yvgN, Glyoxal reductase, Bacillus subtilis

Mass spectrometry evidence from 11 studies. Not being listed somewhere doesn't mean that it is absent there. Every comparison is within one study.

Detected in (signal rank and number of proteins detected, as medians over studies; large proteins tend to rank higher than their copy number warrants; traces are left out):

• spores and germinating cells	#69 of 1500 (1 study)
• pellicle biofilm	#160 of 2500 (1 study)
• spores	#130 of 1300 (1 study)
• cultured cells	#170 of 1700 (6 studies, 97 to 220)

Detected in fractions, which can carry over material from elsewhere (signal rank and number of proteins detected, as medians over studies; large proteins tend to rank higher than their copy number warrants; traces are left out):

• cultured cells, cytosol	#140 of 930 (2 studies, 100 to 180)

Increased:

• Bacillus subtilis PY79 wild-type cells | 3% ethanol (60 min) vs untreated | 5.3× (n=3)
• Bacillus subtilis PY79 cells with clean deletion of rsbRA-rsbS and all other stressosome components | 3% ethanol (60 min) vs untreated, in stressosome deletion strain | 5.1× (n=3)
• Bacillus subtilis PY79 cells with stop codons in rsbRA and rsbS and deletion of other stressosome components | 3% ethanol (60 min) vs untreated, in rsbRA/rsbS stop-codon strain | 5× (n=3)
• Bacillus subtilis cultures grown in LB medium at 37 °C | 15 min at 54 °C vs before heat shock, wild type | 4.1× (n=3)
• Bacillus subtilis cultures grown in LB medium at 37 °C | 30 min at 54 °C vs before heat shock, wild type | 4.3× (n=3)
• Bacillus subtilis cultures grown in LB medium at 37 °C | 60 min at 54 °C vs before heat shock, wild type | 3.8× (n=3)
• Bacillus subtilis cultures grown in LB medium at 37 °C | 15 min at 54 °C vs before heat shock, ymcA deletion | 3.1× (n=3); this study has 2 more such comparisons
• Bacillus subtilis 168 cells grown in LB | transition phase vs late exponential phase, ymcA deletion | 2× (n=4)
• Bacillus subtilis 168 cells grown in LB | transition phase vs late exponential phase, (p)ppGpp0 mutant | 1.8× (n=4)
• Bacillus subtilis 168 cells grown in LB | transition phase vs late exponential phase, (p)ppGpp0 ymcA double mutant | 1.5× (n=4)
• pellicle biofilm of Bacillus subtilis NCIB 3610 | 20 h vs 8 h of biofilm growth | 1.8× (n=3)
• pellicle biofilm of Bacillus subtilis NCIB 3610 | 32 h vs 8 h of biofilm growth | 1.6× (n=3)